**OsJ_14740 – 30S ribosomal protein S11, chloroplastic, Oryza sativa**

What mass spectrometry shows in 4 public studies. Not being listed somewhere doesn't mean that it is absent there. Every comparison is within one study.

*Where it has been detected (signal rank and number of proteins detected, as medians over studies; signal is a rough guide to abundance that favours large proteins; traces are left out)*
  cultured cells  #410 of 1900 (1 study)
  leaf  #1100 of 5800 (2 studies, 360 to 1900)

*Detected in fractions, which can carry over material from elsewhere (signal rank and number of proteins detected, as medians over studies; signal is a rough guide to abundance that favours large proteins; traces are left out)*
  mature grain, starch granules  #91 of 1200 (1 study)